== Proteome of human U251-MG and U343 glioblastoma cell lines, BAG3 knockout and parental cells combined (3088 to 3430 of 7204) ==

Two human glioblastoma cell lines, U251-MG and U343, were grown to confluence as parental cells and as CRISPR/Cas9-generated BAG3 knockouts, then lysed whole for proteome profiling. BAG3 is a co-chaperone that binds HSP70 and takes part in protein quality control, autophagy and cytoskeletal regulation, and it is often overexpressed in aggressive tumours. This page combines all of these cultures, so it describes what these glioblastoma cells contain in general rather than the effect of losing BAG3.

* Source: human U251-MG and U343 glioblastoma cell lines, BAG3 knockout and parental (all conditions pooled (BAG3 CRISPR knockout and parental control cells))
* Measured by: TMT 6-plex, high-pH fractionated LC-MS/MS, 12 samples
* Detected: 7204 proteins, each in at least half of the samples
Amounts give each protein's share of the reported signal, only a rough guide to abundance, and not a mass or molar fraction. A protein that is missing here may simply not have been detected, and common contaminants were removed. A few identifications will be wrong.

rank,gene,protein,abundance (ppm),seen_in
3088,DNAJB12,DnaJ homolog subfamily B member 12,72,12/12
3089,SURF6,Surfeit locus protein 6,72,12/12
3090,MRPL9,Large ribosomal subunit protein bL9m,72,12/12
3091,DVL2,Segment polarity protein dishevelled homolog DVL-2,72,12/12
3092,MTSS2,Protein MTSS 2,72,12/12
3093,SNX18,Sorting nexin-18,72,12/12
3094,NDUFA13,NADH dehydrogenase [ubiquinone] 1 alpha subcomplex subunit 13,72,12/12
3095,UXT,Protein UXT,72,12/12
3096,XAB2,Pre-mRNA-splicing factor SYF1,72,12/12
3097,PPP6R1,Serine/threonine-protein phosphatase 6 regulatory subunit 1,71,12/12
3098,BUD23,18S rRNA (guanine-N(7))-methyltransferase,71,12/12
3099,DAP,Death-associated protein 1,71,12/12
3100,PSMB9,Proteasome subunit beta type-9,71,12/12
3101,TIGAR,"Fructose-2,6-bisphosphatase TIGAR",71,12/12
3102,CD2BP2,CD2 antigen cytoplasmic tail-binding protein 2,71,12/12
3103,EFHD1,EF-hand domain-containing protein D1,71,12/12
3104,STK39,STE20/SPS1-related proline-alanine-rich protein kinase,71,12/12
3105,MICU1,"Calcium uptake protein 1, mitochondrial",71,12/12
3106,BDH2,Dehydrogenase/reductase SDR family member 6,71,12/12
3107,ECT2,Protein ECT2,71,12/12
3108,ORC2,Origin recognition complex subunit 2,71,12/12
3109,ARID2,AT-rich interactive domain-containing protein 2,71,12/12
3110,GNAI3,Guanine nucleotide-binding protein G(i) subunit alpha-3,71,12/12
3111,LAMTOR2,Ragulator complex protein LAMTOR2,71,12/12
3112,RAB31,Ras-related protein Rab-31,71,12/12
3113,SRA1,Steroid receptor RNA activator 1,71,12/12
3114,ACSF2,"Medium-chain acyl-CoA ligase ACSF2, mitochondrial",71,12/12
3115,HAUS6,HAUS augmin-like complex subunit 6,71,12/12
3116,COMMD3,COMM domain-containing protein 3,71,12/12
3117,RABL3,Rab-like protein 3,71,12/12
3118,MRM3,"rRNA methyltransferase 3, mitochondrial",71,12/12
3119,CSTF2T,Cleavage stimulation factor subunit 2 tau variant,71,12/12
3120,STEEP1,STING ER exit protein,70,12/12
3121,SKI,Ski oncogene,70,12/12
3122,CWC27,Spliceosome-associated protein CWC27 homolog,70,12/12
3123,VPS25,Vacuolar protein-sorting-associated protein 25,70,12/12
3124,SPEN,Msx2-interacting protein,70,12/12
3125,MRPS16,Small ribosomal subunit protein bS16m,70,12/12
3126,FCSK,L-fucose kinase,70,12/12
3127,TM9SF2,Transmembrane 9 superfamily member 2,70,12/12
3128,OBI1,ORC ubiquitin ligase 1,70,12/12
3129,DECR2,"Peroxisomal 2,4-dienoyl-CoA reductase [(3E)-enoyl-CoA-producing]",70,12/12
3130,ATL2,Atlastin-2,70,12/12
3131,ARMC9,LisH domain-containing protein ARMC9,70,12/12
3132,IPO8,Importin-8,70,12/12
3133,GABARAPL2,Gamma-aminobutyric acid receptor-associated protein-like 2,70,12/12
3134,HYPK,Huntingtin-interacting protein K,70,12/12
3135,COQ8B,"Atypical kinase COQ8B, mitochondrial",70,12/12
3136,DNAAF10,Dynein axonemal assembly factor 10,70,12/12
3137,ALG5,Dolichyl-phosphate beta-glucosyltransferase,70,12/12
3138,TRIM16,Tripartite motif-containing protein 16,70,12/12
3139,FAM118B,Protein FAM118B,70,12/12
3140,GTF3C5,General transcription factor 3C polypeptide 5,70,12/12
3141,ZNFX1,NFX1-type zinc finger-containing protein 1,70,12/12
3142,SDF2,Stromal cell-derived factor 2,70,12/12
3143,IQGAP2,Ras GTPase-activating-like protein IQGAP2,70,12/12
3144,RDH13,Retinol dehydrogenase 13,70,12/12
3145,THY1,Thy-1 membrane glycoprotein,70,12/12
3146,ACAD10,Acyl-CoA dehydrogenase family member 10,70,12/12
3147,UBE2G1,Ubiquitin-conjugating enzyme E2 G1,70,12/12
3148,RPTOR,Regulatory-associated protein of mTOR,70,12/12
3149,TP53,Cellular tumor antigen p53,70,6/12
3150,NELFB,Negative elongation factor B,69,12/12
3151,SLC38A10,Solute carrier family 38 member 10,69,12/12
3152,PPOX,Protoporphyrinogen oxidase,69,12/12
3153,UBE2T,Ubiquitin-conjugating enzyme E2 T,69,12/12
3154,RMDN3,Regulator of microtubule dynamics protein 3,69,12/12
3155,NPTN,Neuroplastin,69,12/12
3156,CERS2,Ceramide synthase 2,69,12/12
3157,PPP2CA,Serine/threonine-protein phosphatase 2A catalytic subunit alpha isoform,69,12/12
3158,SOX2,Transcription factor SOX-2,69,12/12
3159,ATP6V1F,V-type proton ATPase subunit F,69,12/12
3160,ZHX2,Zinc fingers and homeoboxes protein 2,69,12/12
3161,PPIL4,Peptidyl-prolyl cis-trans isomerase-like 4,69,12/12
3162,IREB2,Iron-responsive element-binding protein 2,69,12/12
3163,PLXNA1,Plexin-A1,69,12/12
3164,ELP3,Elongator complex protein 3,69,12/12
3165,MED15,Mediator of RNA polymerase II transcription subunit 15,69,12/12
3166,VIPAS39,Spermatogenesis-defective protein 39 homolog,69,12/12
3167,MAPK3,Mitogen-activated protein kinase 3,69,12/12
3168,WASH3P/WASH2P/WASH6P/…,Putative WAS protein family homolog 3,69,12/12
3169,PAK1IP1,p21-activated protein kinase-interacting protein 1,69,12/12
3170,RABEPK,Rab9 effector protein with kelch motifs,69,12/12
3171,BCL2L13,Bcl-2-like protein 13,69,12/12
3172,CDCA2,Cell division cycle-associated protein 2,69,12/12
3173,MAPRE2,Microtubule-associated protein RP/EB family member 2,69,12/12
3174,AATF,Protein AATF,68,12/12
3175,URI1,Unconventional prefoldin RPB5 interactor 1,68,12/12
3176,NDUFC1,"NADH dehydrogenase [ubiquinone] 1 subunit C1, mitochondrial",68,12/12
3177,GPRIN1,G protein-regulated inducer of neurite outgrowth 1,68,12/12
3178,P3H2,Prolyl 3-hydroxylase 2,68,12/12
3179,DPAGT1,UDP-N-acetylglucosamine--dolichyl-phosphate N-acetylglucosaminephosphotransferase,68,12/12
3180,TMT1A,Thiol S-methyltransferase TMT1A,68,12/12
3181,CRELD2,Protein disulfide isomerase CRELD2,68,12/12
3182,GLT8D1,Glycosyltransferase 8 domain-containing protein 1,68,12/12
3183,TST,Thiosulfate sulfurtransferase,68,12/12
3184,ACBD6,Acyl-CoA-binding domain-containing protein 6,68,12/12
3185,GHITM,Growth hormone-inducible transmembrane protein,68,12/12
3186,ACTR10,Actin-related protein 10,68,12/12
3187,MINPP1,Multiple inositol polyphosphate phosphatase 1,68,12/12
3188,PRKCD,Protein kinase C delta type,68,12/12
3189,SLC7A1,High affinity cationic amino acid transporter 1,68,12/12
3190,RAB6A,Ras-related protein Rab-6A,68,12/12
3191,MCC,Colorectal mutant cancer protein,68,12/12
3192,WRNIP1,ATPase WRNIP1,68,12/12
3193,ARHGEF7,Rho guanine nucleotide exchange factor 7,68,12/12
3194,MSI1,RNA-binding protein Musashi homolog 1,68,12/12
3195,CD59,CD59 glycoprotein,67,12/12
3196,LRRC41,Leucine-rich repeat-containing protein 41,67,12/12
3197,GATM,"Glycine amidinotransferase, mitochondrial",67,6/12
3198,AURKB,Aurora kinase B,67,12/12
3199,MED17,Mediator of RNA polymerase II transcription subunit 17,67,12/12
3200,GTPBP10,GTP-binding protein 10,67,12/12
3201,MRPS18B,Small ribosomal subunit protein mS40,67,12/12
3202,GALK1,Galactokinase,67,12/12
3203,OTUD7B,OTU domain-containing protein 7B,67,12/12
3204,BIN1,Myc box-dependent-interacting protein 1,67,12/12
3205,PIK3CA,"Phosphatidylinositol 4,5-bisphosphate 3-kinase catalytic subunit alpha isoform",67,12/12
3206,PPM1B,Protein phosphatase 1B,67,12/12
3207,NHERF2,Na(+)/H(+) exchange regulatory cofactor NHE-RF2,67,12/12
3208,CACNA2D1,Voltage-dependent calcium channel subunit alpha-2/delta-1,67,6/12
3209,GJA1,Gap junction alpha-1 protein,67,12/12
3210,B3GAT3,Galactosylgalactosylxylosylprotein 3-beta-glucuronosyltransferase 3,67,12/12
3211,TRMT1,tRNA (guanine(26)-N(2))-dimethyltransferase,67,12/12
3212,CROT,Peroxisomal carnitine O-octanoyltransferase,67,12/12
3213,NUDCD2,NudC domain-containing protein 2,67,12/12
3214,MRPL4,Large ribosomal subunit protein uL4m,67,12/12
3215,KLC2,Kinesin light chain 2,67,12/12
3216,CNOT4,CCR4-NOT transcription complex subunit 4,67,12/12
3217,ORC3,Origin recognition complex subunit 3,67,12/12
3218,ARMC1,Armadillo repeat-containing protein 1,67,12/12
3219,ERGIC1,Endoplasmic reticulum-Golgi intermediate compartment protein 1,67,12/12
3220,ASCC2,Activating signal cointegrator 1 complex subunit 2,67,12/12
3221,TGFB2,Transforming growth factor beta-2 proprotein,67,12/12
3222,HEBP2,Heme-binding protein 2,67,12/12
3223,ACOT13,Acyl-coenzyme A thioesterase 13,67,12/12
3224,ZFAND5,AN1-type zinc finger protein 5,67,12/12
3225,ZFPL1,Zinc finger protein-like 1,67,12/12
3226,FASTKD2,"FAST kinase domain-containing protein 2, mitochondrial",67,12/12
3227,UBE2R2,Ubiquitin-conjugating enzyme E2 R2,67,12/12
3228,GCSH,"Glycine cleavage system H protein, mitochondrial",67,12/12
3229,KAT8,Histone acetyltransferase KAT8,67,12/12
3230,PHC2,Polyhomeotic-like protein 2,67,12/12
3231,DDX55,ATP-dependent RNA helicase DDX55,67,12/12
3232,CDC16,Cell division cycle protein 16 homolog,66,12/12
3233,PTRH2,"Peptidyl-tRNA hydrolase 2, mitochondrial",66,12/12
3234,SETD2,Histone-lysine N-methyltransferase SETD2,66,12/12
3235,TXNRD2,"Thioredoxin reductase 2, mitochondrial",66,12/12
3236,MRPL22,Large ribosomal subunit protein uL22m,66,12/12
3237,TNRC6B,Trinucleotide repeat-containing gene 6B protein,66,12/12
3238,YBX3,Y-box-binding protein 3,66,12/12
3239,MYO19,Unconventional myosin-XIX,66,12/12
3240,MRPL10,Large ribosomal subunit protein uL10m,66,12/12
3241,GCA,Grancalcin,66,12/12
3242,SP100,Nuclear autoantigen Sp-100,66,12/12
3243,MAP2K4,Dual specificity mitogen-activated protein kinase kinase 4,66,12/12
3244,CYP51A1,Lanosterol 14-alpha demethylase,66,6/12
3245,INTS11,Integrator complex subunit 11,66,12/12
3246,ATP5F1D,"ATP synthase F(1) complex subunit delta, mitochondrial",66,12/12
3247,APOOL,MICOS complex subunit MIC27,66,12/12
3248,GNB2,Guanine nucleotide-binding protein G(I)/G(S)/G(T) subunit beta-2,66,12/12
3249,SPCS3,Signal peptidase complex subunit 3,66,12/12
3250,DMAP1,DNA methyltransferase 1-associated protein 1,66,12/12
3251,LAMP2,Lysosome-associated membrane glycoprotein 2,66,12/12
3252,PYCR3,Pyrroline-5-carboxylate reductase 3,66,12/12
3253,DDX49,Probable ATP-dependent RNA helicase DDX49,66,12/12
3254,CYBRD1,Plasma membrane ascorbate-dependent reductase CYBRD1,66,12/12
3255,ACTR1B,Beta-centractin,66,12/12
3256,THNSL1,Threonine synthase-like 1,66,12/12
3257,HSPA12A,Heat shock 70 kDa protein 12A,66,12/12
3258,ATP5MK,"ATP synthase F(0) complex subunit k, mitochondrial",66,12/12
3259,DUSP3,Dual specificity protein phosphatase 3,66,12/12
3260,PI15,Peptidase inhibitor 15,65,12/12
3261,TBC1D13,TBC1 domain family member 13,65,12/12
3262,SREK1,Splicing regulatory glutamine/lysine-rich protein 1,65,12/12
3263,CCDC43,Coiled-coil domain-containing protein 43,65,12/12
3264,TRIM21,E3 ubiquitin-protein ligase TRIM21,65,12/12
3265,AKT1,RAC-alpha serine/threonine-protein kinase,65,12/12
3266,SMYD5,Protein-lysine N-trimethyltransferase SMYD5,65,12/12
3267,UBE2V2,Ubiquitin-conjugating enzyme E2 variant 2,65,12/12
3268,APLP2,Amyloid beta precursor like protein 2,65,12/12
3269,CASP1,Caspase-1,65,12/12
3270,PAM16,Mitochondrial import inner membrane translocase subunit TIM16,65,12/12
3271,LSM12,Protein LSM12,65,12/12
3272,NDUFS8,"NADH dehydrogenase [ubiquinone] iron-sulfur protein 8, mitochondrial",65,12/12
3273,DMD,Dystrophin,65,12/12
3274,TMA16,Translation machinery-associated protein 16,65,12/12
3275,IRF2BP2,Interferon regulatory factor 2-binding protein 2,65,12/12
3276,ITGB5,Integrin beta-5,65,12/12
3277,TMED7,Transmembrane emp24 domain-containing protein 7,65,12/12
3278,BUB1B,Mitotic checkpoint serine/threonine-protein kinase BUB1 beta,65,12/12
3279,XPO4,Exportin-4,65,12/12
3280,PDZRN3,E3 ubiquitin-protein ligase PDZRN3,65,12/12
3281,ACP2,Lysosomal acid phosphatase,65,12/12
3282,PCBD1,Pterin-4-alpha-carbinolamine dehydratase,65,12/12
3283,NCAPD3,Condensin-2 complex subunit D3,65,12/12
3284,NELFE,Negative elongation factor E,64,12/12
3285,PRAF2,PRA1 family protein 2,64,12/12
3286,GNL3L,Guanine nucleotide-binding protein-like 3-like protein,64,12/12
3287,PARP2,Poly [ADP-ribose] polymerase 2,64,12/12
3288,PKP2,Plakophilin-2,64,12/12
3289,RRP15,RRP15-like protein,64,12/12
3290,GLIPR2,Golgi-associated plant pathogenesis-related protein 1,64,12/12
3291,AKT2,RAC-beta serine/threonine-protein kinase,64,12/12
3292,CTDSPL2,CTD small phosphatase-like protein 2,64,12/12
3293,TRIP4,Activating signal cointegrator 1,64,12/12
3294,FTH1,Ferritin heavy chain,64,12/12
3295,H3-3A,Histone H3.3,64,12/12
3296,GATB,"Glutamyl-tRNA(Gln) amidotransferase subunit B, mitochondrial",64,12/12
3297,ATAD3B,ATPase family AAA domain-containing protein 3B,64,12/12
3298,GADD45GIP1,Large ribosomal subunit protein mL64,64,12/12
3299,RAF1,RAF proto-oncogene serine/threonine-protein kinase,64,12/12
3300,RPS6KA3,Ribosomal protein S6 kinase alpha-3,64,12/12
3301,MTMR2,"Phosphatidylinositol-3,5-bisphosphate 3-phosphatase MTMR2",64,12/12
3302,TP53BP2,Apoptosis-stimulating of p53 protein 2,64,12/12
3303,PPP1R9A,Neurabin-1,64,12/12
3304,XRCC4,DNA repair protein XRCC4,64,12/12
3305,CDC20,Cell division cycle protein 20 homolog,64,12/12
3306,EPDR1,Mammalian ependymin-related protein 1,64,12/12
3307,ZC3H13,Zinc finger CCCH domain-containing protein 13,64,12/12
3308,NEK7,Serine/threonine-protein kinase Nek7,64,12/12
3309,ERI3,ERI1 exoribonuclease 3,64,12/12
3310,BPGM,Bisphosphoglycerate mutase,64,12/12
3311,SLC16A1,Monocarboxylate transporter 1,64,12/12
3312,SNAP29,Synaptosomal-associated protein 29,64,12/12
3313,ODR4,Protein odr-4 homolog,64,12/12
3314,MED18,Mediator of RNA polymerase II transcription subunit 18,64,12/12
3315,FRG1,Protein FRG1,64,12/12
3316,FUCA2,Plasma alpha-L-fucosidase,63,12/12
3317,EMC7,Endoplasmic reticulum membrane protein complex subunit 7,63,12/12
3318,AGAP3,"Arf-GAP with GTPase, ANK repeat and PH domain-containing protein 3",63,12/12
3319,AVL9,Late secretory pathway protein AVL9 homolog,63,12/12
3320,NUP43,Nucleoporin Nup43,63,12/12
3321,PPIL2,RING-type E3 ubiquitin-protein ligase PPIL2,63,12/12
3322,FN3K,Fructosamine-3-kinase,63,12/12
3323,OTUD6B,Deubiquitinase OTUD6B,63,12/12
3324,SLC12A4,Solute carrier family 12 member 4,63,12/12
3325,ABI2,Abl interactor 2,63,12/12
3326,MRPS15,Small ribosomal subunit protein uS15m,63,12/12
3327,SHOC2,Leucine-rich repeat protein SHOC-2,63,12/12
3328,INPPL1,"Phosphatidylinositol 3,4,5-trisphosphate 5-phosphatase 2",63,12/12
3329,PALM2AKAP2,PALM2-AKAP2 fusion protein,63,12/12
3330,PKP4,Plakophilin-4,63,12/12
3331,PALM,Paralemmin-1,63,12/12
3332,ADAM10,Disintegrin and metalloproteinase domain-containing protein 10,63,12/12
3333,TPBG,Trophoblast glycoprotein,63,12/12
3334,FAM120C,Constitutive coactivator of PPAR-gamma-like protein 2,63,12/12
3335,YTHDF3,YTH domain-containing family protein 3,63,12/12
3336,TMEM87A,Transmembrane protein 87A,63,12/12
3337,MBD3,Methyl-CpG-binding domain protein 3,63,12/12
3338,METTL16,RNA N(6)-adenosine-methyltransferase METTL16,63,12/12
3339,TRIM26,Tripartite motif-containing protein 26,63,12/12
3340,PLEKHM2,Pleckstrin homology domain-containing family M member 2,63,12/12
3341,BICD1,Protein bicaudal D homolog 1,63,12/12
3342,CUEDC2,CUE domain-containing protein 2,63,12/12
3343,FAM76A,Protein FAM76A,63,12/12
3344,SNF8,Vacuolar-sorting protein SNF8,63,12/12
3345,LCMT1,Leucine carboxyl methyltransferase 1,63,12/12
3346,KIF22,Kinesin-like protein KIF22,63,12/12
3347,CYP4B1,Cytochrome P450 4B1,63,6/12
3348,GPATCH1,G patch domain-containing protein 1,63,12/12
3349,RHPN2,Rhophilin-2,63,12/12
3350,BCL2L1,Bcl-2-like protein 1,63,12/12
3351,MT-ATP8,ATP synthase F(0) complex subunit 8,62,12/12
3352,IRF2BP1,Interferon regulatory factor 2-binding protein 1,62,12/12
3353,POLR2C,DNA-directed RNA polymerase II subunit RPB3,62,12/12
3354,GNB1L,Guanine nucleotide-binding protein subunit beta-like protein 1,62,12/12
3355,SCAF4,SR-related and CTD-associated factor 4,62,12/12
3356,SMPD4,Sphingomyelin phosphodiesterase 4,62,12/12
3357,LIG4,DNA ligase 4,62,12/12
3358,UIMC1,BRCA1-A complex subunit RAP80,62,12/12
3359,CHD2,Chromodomain-helicase-DNA-binding protein 2,62,12/12
3360,RPP40,Ribonuclease P protein subunit p40,62,12/12
3361,TBC1D17,TBC1 domain family member 17,62,12/12
3362,BIN3,Bridging integrator 3,62,12/12
3363,PNO1,RNA-binding protein PNO1,62,12/12
3364,ACBD7,Acyl-CoA-binding domain-containing protein 7,62,12/12
3365,BDH1,"D-beta-hydroxybutyrate dehydrogenase, mitochondrial",62,6/12
3366,SSR1,Translocon-associated protein subunit alpha,62,12/12
3367,MRPL40,Large ribosomal subunit protein mL40,62,12/12
3368,FYCO1,FYVE and coiled-coil domain-containing protein 1,62,12/12
3369,MTMR12,Myotubularin-related protein 12,61,12/12
3370,YES1,Tyrosine-protein kinase Yes,61,12/12
3371,FUT8,"Alpha-(1,6)-fucosyltransferase",61,12/12
3372,ARFIP2,Arfaptin-2,61,12/12
3373,KIF14,Kinesin-like protein KIF14,61,12/12
3374,NDUFAF1,"Complex I intermediate-associated protein 30, mitochondrial",61,12/12
3375,GTF2E1,General transcription factor IIE subunit 1,61,12/12
3376,HMCES,Abasic site processing protein HMCES,61,12/12
3377,TMEM109,Voltage-gated monoatomic cation channel TMEM109,61,12/12
3378,GYG1,Glycogenin-1,61,12/12
3379,IFT140,Intraflagellar transport protein 140 homolog,61,12/12
3380,HMGN4,High mobility group nucleosome-binding domain-containing protein 4,61,12/12
3381,ARL6IP1,ADP-ribosylation factor-like protein 6-interacting protein 1,61,12/12
3382,SOS1,Son of sevenless homolog 1,61,12/12
3383,ERAL1,"GTPase Era, mitochondrial",61,12/12
3384,PDIA5,Protein disulfide-isomerase A5,61,12/12
3385,RBBP9,Serine hydrolase RBBP9,61,12/12
3386,RBFOX2/RBFOX1,RNA binding protein fox-1 homolog 2,61,12/12
3387,GET4,Golgi to ER traffic protein 4 homolog,61,12/12
3388,MAK16,Protein MAK16 homolog,61,12/12
3389,RAB5B,Ras-related protein Rab-5B,61,12/12
3390,TBC1D23,TBC1 domain family member 23,61,12/12
3391,NT5C,"5'(3')-deoxyribonucleotidase, cytosolic type",61,12/12
3392,CASP6,Caspase-6,61,12/12
3393,MIER1,Mesoderm induction early response protein 1,61,12/12
3394,FOXK2,Forkhead box protein K2,60,6/12
3395,TBC1D24,TBC1 domain family member 24,60,12/12
3396,GNB4,Guanine nucleotide-binding protein subunit beta-4,60,12/12
3397,NFAT5,Nuclear factor of activated T-cells 5,60,12/12
3398,GSK3B,Glycogen synthase kinase-3 beta,60,12/12
3399,DCUN1D1,DCN1-like protein 1,60,12/12
3400,EFR3A,Protein EFR3 homolog A,60,12/12
3401,ZC3HC1,Zinc finger C3HC-type protein 1,60,12/12
3402,URB2,Unhealthy ribosome biogenesis protein 2 homolog,60,12/12
3403,HDDC2,5'-deoxynucleotidase HDDC2,60,12/12
3404,SLC25A25,Mitochondrial adenyl nucleotide antiporter SLC25A25,60,12/12
3405,TRAPPC4,Trafficking protein particle complex subunit 4,60,12/12
3406,SMARCA2,SWI/SNF-related matrix-associated actin-dependent regulator of chromatin subfamily A member 2,60,12/12
3407,PIP4P1,"Type 1 phosphatidylinositol 4,5-bisphosphate 4-phosphatase",60,12/12
3408,KIF1B,Kinesin-like protein KIF1B,60,12/12
3409,SF3B5,Splicing factor 3B subunit 5,60,12/12
3410,MTX2,Metaxin-2,60,12/12
3411,SCO1,"Protein SCO1 homolog, mitochondrial",60,12/12
3412,SMAP2,Stromal membrane-associated protein 2,60,12/12
3413,PRKAA1,5'-AMP-activated protein kinase catalytic subunit alpha-1,60,12/12
3414,TUBG1/TUBG2,Tubulin gamma-1 chain,60,12/12
3415,NEDD4L,E3 ubiquitin-protein ligase NEDD4-like,60,12/12
3416,ARL6,ADP-ribosylation factor-like protein 6,60,12/12
3417,LAMTOR5,Ragulator complex protein LAMTOR5,60,12/12
3418,TRIOBP,TRIO and F-actin-binding protein,60,12/12
3419,ERMP1,Endoplasmic reticulum metallopeptidase 1,60,12/12
3420,AGFG1,Arf-GAP domain and FG repeat-containing protein 1,60,12/12
3421,PRPS2,Ribose-phosphate pyrophosphokinase 2,60,12/12
3422,TFB1M,"Dimethyladenosine transferase 1, mitochondrial",60,12/12
3423,NAGA,Alpha-N-acetylgalactosaminidase,60,12/12
3424,FAM32A,Protein FAM32A,60,12/12
3425,IFIT5,Interferon-induced protein with tetratricopeptide repeats 5,60,12/12
3426,PPP1R9B,Neurabin-2,60,12/12
3427,ECD,Protein ecdysoneless homolog,60,12/12
3428,NOL7,U3 small nucleolar RNA-associated protein NOL7,59,12/12
3429,MPI,Mannose-6-phosphate isomerase,59,12/12
3430,SNRPF,Small nuclear ribonucleoprotein F,59,12/12